== CCDC174 (Coiled-coil domain-containing protein 174) in Homo sapiens ==

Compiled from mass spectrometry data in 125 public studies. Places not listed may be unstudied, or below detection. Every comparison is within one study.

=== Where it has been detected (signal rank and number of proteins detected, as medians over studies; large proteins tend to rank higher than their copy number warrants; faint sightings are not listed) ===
• MD55A3 cells [#1000 of 7700 (1 study)]
• pelvis bone marrow [#2000 of 5500 (1 study)]
• pelvis [#2100 of 5400 (1 study)]
• vertebra [#2500 of 5700 (1 study)]
• AMO-1 cells [#2600 of 5300 (1 study)]
• 2-cell embryo [#2900 of 6100 (1 study)]
• skull [#2700 of 5100 (1 study)]
• blastocyst [#2900 of 5800 (1 study)]
• VL-17A cells [#3100 of 6100 (1 study)]
• RC-K8 cells [#3500 of 7800 (1 study)]
• neutrophils [#3000 of 5000 (1 study)]
• EGI-1 cells [#3200 of 5800 (1 study)]
• HFFF-TERT fibroblasts (Homo sapiens with Human betaherpesvirus 5) [#3700 of 7800 (1 study)]
• OCI-Ly1 cells [#4100 of 7900 (1 study)]
• Hs 578T cells [#3400 of 5500 (1 study)]
• T47D cells [#3200 of 4800 (1 study)]
• embryoid bodies [#4000 of 7200 (1 study)]
• BT-549 cells [#3300 of 4800 (1 study)]
• medulloblastoma [#4300 of 8200 (1 study)]
• medulloblastoma tumor [#4300 of 8300 (1 study)]
• stem cell-derived islets [#3300 of 4700 (1 study)]
• induced pluripotent stem cells [#4300 of 7800 (3 studies, 3700 to 6000)]
• fibroblasts (Homo sapiens with Human betaherpesvirus 5) [#4100 of 6900 (1 study)]
• K562 cells [#4300 of 7400 (10 studies, middle half 3900 to 5000)]
• cancer cell lines [#4300 of 7300 (1 study)]
• A375 cells [#4400 of 7900 (2 studies, 3100 to 5800)]
• HT-29 cells [#4300 of 7100 (2 studies, 3700 to 4900)]
• OVCAR-8 cells [#4200 of 6600 (1 study)]
• cerebral organoids [#4100 of 6100 (1 study)]
• SUM159PT cells [#4300 of 6800 (2 studies, 3700 to 4900)]
• MCF7 cells [#4500 of 7300 (6 studies, 2800 to 5500)]
• MM.1S cells [#4600 of 7600 (2 studies, 4500 to 4700)]
• HFFF-TERT fibroblasts (Homo sapiens with human cytomegalovirus) [#4000 of 5800 (1 study)]
• RKO cells [#4500 of 7100 (2 studies, 3900 to 5100)]
• JJN-3 cells [#4900 of 8400 (1 study)]
• U2OS cells [#4700 of 7600 (5 studies, 4100 to 6200)]
• T-ALL cells [#4700 of 7500 (1 study)]
• MCF7 and T47D cells [#4700 of 7400 (1 study)]
• HEK293T cells [#5000 of 8500 (5 studies, 2000 to 6800)]
• CD34+ hematopoietic stem/progenitor cells [#4500 of 7000 (1 study)]
• MDA-MB-231 cells [#5000 of 8500 (4 studies, 3600 to 5400)]
• Ishikawa cells [#4500 of 6800 (1 study)]
• H460 cells [#4400 of 6500 (1 study)]
• THP-1 cells [#4400 of 6500 (2 studies, 4100 to 4800)]
• HCT116 cells [#5100 of 8700 (5 studies, 3500 to 5900)]
• HEK293 cells [#5100 of 8500 (8 studies, middle half 3700 to 5800)]
• MFM223 and MDA-MB-231 cells [#4700 of 6900 (1 study)]
• BT-474 cells [#4800 of 7300 (2 studies, 3100 to 6500)]
• Jurkat cells [#4900 of 7700 (5 studies, 4300 to 5500)]
• LP-1 cells [#5100 of 8100 (1 study)]
• trophectoderm-like cells [#5300 of 8600 (1 study)]
• colon organoids [#4900 of 7500 (1 study)]
• U937 cells [#4900 of 7300 (1 study)]
• 1321N1 cells [#6000 of 11000 (1 study)]
• iPSC-derived neuronal cells [#5000 of 7600 (1 study)]
• SH-SY5Y cells [#5300 of 8600 (6 studies, 4400 to 5800)]
• A549 cells [#5200 of 8000 (3 studies, 5100 to 6100)]
• NALM-6 cells [#5200 of 8100 (1 study)]
• SK-N-BE(2) cells [#5000 of 7600 (1 study)]
• Flp-In 293 cells [#5100 of 7700 (1 study)]
• Huh7 cells [#5900 of 10000 (2 studies, 5900 to 6000)]
• LPS141 cells [#5300 of 8200 (1 study)]
• MEL202 R625G-DEG cells [#5200 of 7900 (1 study)]
• Flp-In T-REx 293 cells [#5400 of 8300 (1 study)]
• Merkel cell carcinoma xenograft tumor (Homo sapiens with Mus musculus) [#6100 of 11000 (1 study)]
• HepG2 cells [#5200 of 7700 (3 studies, 5000 to 5500)]
• MEG-01 cells [#5100 of 7400 (1 study)]
• lymphoma cell lines [#5800 of 9100 (1 study)]
• HMy2.C1R cells [#5300 of 7700 (1 study)]
• iPSC-derived cardiomyocytes [#6400 of 11000 (1 study)]
• PC-3 cells [#5600 of 8300 (2 studies, 4900 to 6300)]
• SK-MEL-147 cells [#5500 of 8000 (1 study)]
• KCNR cells [#5800 of 8700 (1 study)]
• MAST109 cells [#5800 of 8700 (1 study)]
• MCF10A cells [#5700 of 8300 (2 studies, 4900 to 6500)]
• prostate cancer cells [#6200 of 9600 (1 study)]
• LS180 cells [#6600 of 11000 (1 study)]
• T-REx-293 cells [#6000 of 8900 (1 study)]
• embryonic stem cells [#6100 of 9000 (1 study)]
• SK-MEL-28 cells [#6700 of 11000 (1 study)]
• Mast97 cells [#6100 of 8700 (1 study)]
• D283 Med cells [#6500 of 9600 (1 study)]
• MDA-MB-468 cells [#7000 of 11000 (1 study)]

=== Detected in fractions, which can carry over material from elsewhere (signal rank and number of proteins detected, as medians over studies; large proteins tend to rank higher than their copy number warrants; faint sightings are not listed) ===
• T47D cells, mitochondria [#420 of 2100 (1 study)]
• MCF-12F cells, mitochondria [#500 of 2100 (1 study)]
• MDA-MB-231 cells, mitochondria [#530 of 2100 (1 study)]

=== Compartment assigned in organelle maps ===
• nucleus [NCI-H1568 cells, NCI-H1975 cells, NCI-H2009 cells, NCI-H727 cells]
• nucleoplasm [HEK293 cells]

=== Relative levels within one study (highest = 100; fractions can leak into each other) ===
• haematopoietic and lymphoid cancer cell lines 100, stomach cancer cell lines 75, large intestine cancer cell lines 74, ovary cancer cell lines 60, down to thyroid cancer cells 37

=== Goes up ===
• auxin-induced UPF1 depletion (24 h) vs DMSO — human HCT116 cells with auxin-inducible degron-tagged UPF1 — 1.6× (n=4)
• chronic heat stress 39 °C for 4 days vs 37 °C, Hsp90α knockout — human HEK293T cells — 1.6× (n=3)
• iPSC 201B7 vs parental dermal fibroblasts — human induced pluripotent stem cells 201B7 vs human dermal fibroblasts HDF1388 in culture — quantified only in iPSC (n=3)
• day 4 of differentiation vs day 0 iPSCs — human Ff-I01 iPSCs differentiated into hepatocyte-like cells in 2D culture — 1.8× (n=2)
• day 7 of differentiation vs day 0 iPSCs — human Ff-I01 iPSCs differentiated into hepatocyte-like cells in 2D culture — 2.4× (n=3)
• day 9 of differentiation vs day 0 iPSCs — human Ff-I01 iPSCs differentiated into hepatocyte-like cells in 2D culture — 1.7× (n=3)
• day 11 of differentiation vs day 0 iPSCs — human Ff-I01 iPSCs differentiated into hepatocyte-like cells in 2D culture — 1.4× (n=3); this study has 2 more such comparisons
• STARD7 shRNA knockdown vs control shRNA — human MCF7 breast cancer cells — 1.5× (n=3)
• differentiated vs undifferentiated, wild type — human SH-SY5Y neuroblastoma cells — 1.7× (n=3)

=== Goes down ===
• EBV infection (4 days) vs uninfected — primary B cells isolated from human peripheral blood and cultured — 1.4× (n=3)
• STBD1 siRNA knockdown vs control siRNA — human clear cell renal cell carcinoma (ccRCC) cell line cells — 1.8× (n=3)
• replicative senescent vs proliferative cells — human IMR90 lung fibroblasts — 2.4× (n=4)
• day 1 vs day 0 of neuronal differentiation — H9 human embryonic stem cells differentiating into induced neurons by NGN2 induction — 1.4× (n=2)
• day 8 vs day 0 of neuronal differentiation — H9 human embryonic stem cells differentiating into induced neurons by NGN2 induction — 1.7× (n=2)
• day 10 vs day 0 of neuronal differentiation — H9 human embryonic stem cells differentiating into induced neurons by NGN2 induction — 1.6× (n=2)
• day 12 vs day 0 of neuronal differentiation — H9 human embryonic stem cells differentiating into induced neurons by NGN2 induction — 1.3× (n=2)
• day 5 vs day 3 of doxycycline-induced NGN3 differentiation — human NGN3-inducible iPSC-derived neurons (NGN3m line) differentiated in culture — quantified only in Day 3 (n=3)
• HSV-1 (MOI 1, 5 days) vs mock infection — human iPSC-derived (KOLF2.1J) neurons differentiated for 21 days — quantified only in mock 5 d (n=3)
• palbociclib (7 days) vs DMSO, in serum-containing medium — human MDA-MB-231 breast cancer cells — 1.6× (n=2)
• palbociclib (7 days) vs DMSO, serum-free medium for the last 24 h — human MDA-MB-231 breast cancer cells — 1.5× (n=3)
• 10 µM TCBPS vs DMSO (8 days) — in vitro differentiated human SGBS adipocytes — 2.1× (n=4)
• PMA-differentiated M0 macrophages vs undifferentiated THP-1 monocytes — PMA-differentiated human THP-1 macrophages vs human THP-1 cells — 1.6× (n=3)
• prostratin vs untreated — human U1 promonocytic cells latently infected with HIV-1 — 1.4× (n=3)

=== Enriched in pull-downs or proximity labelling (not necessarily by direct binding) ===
• BirA*-ARGLU1 pull-down vs BirA* alone, both vehicle-treated — BioID streptavidin pull-downs of BirA*-ARGLU1 from human Flp-In T-REx 293 cells vs streptavidin pull-downs of BirA* control from human Flp-In T-REx 293 cells — 97× (n=2)
• BirA*-METTL3 (N-terminal) pull-down vs BirA* alone — streptavidin BioID pull-downs from human HEK293 T-REx Flp-In cells — 2.1× (n=4)
• tLT330-BirA*Flag pull-down vs BirA*Flag alone — streptavidin pull-downs from human HEK293 cells — 3.7× (n=3)
• BirA-RAD18 vs BirA control, both UV-exposed with biotin — streptavidin pull-downs from human HEK-293 cells expressing AP-ubiquitin and BirA constructs — 2× (n=3)
• MAFG miniTurbo pull-down (DMSO) vs NLS-miniTurbo control — streptavidin pull-downs of biotinylated proteins from human HEK293T cells expressing miniTurbo fusions — 11× (n=2)
• IRF9-TurboID vs TurboID-GFP, both with IFN-α2 for 20 min — streptavidin pull-downs of biotinylated proteins from human MRC-5/hTERT lung fibroblasts expressing TurboID fusions — quantified only in IRF9 20 min (n=3)
• C/EBPα p42-BirA vs BirA alone — neutravidin pull-downs of biotinylated proteins from human NB4 cells expressing BirA ligase — 4× (n=8)
• C/EBPα p30-BirA vs BirA alone — neutravidin pull-downs of biotinylated proteins from human NB4 cells expressing BirA ligase — 2.6× (n=4)

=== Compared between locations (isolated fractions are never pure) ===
• RKO cells vs iPSCs — Homo sapiens — 1.4× lower (n=3)

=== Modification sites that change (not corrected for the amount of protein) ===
• S100 phosphorylation (A0A087WYA9): 8 days vs 0 min of differentiation — human pluripotent stem cells differentiating into cerebral organoids — 1.3× lower (n=4)
• S197 phosphorylation (Q6PII3): 30 min anti-IgM stimulation vs unstimulated, both with DMSO solvent — human BL-2 Burkitt lymphoma cells — 2.2× lower (n=2)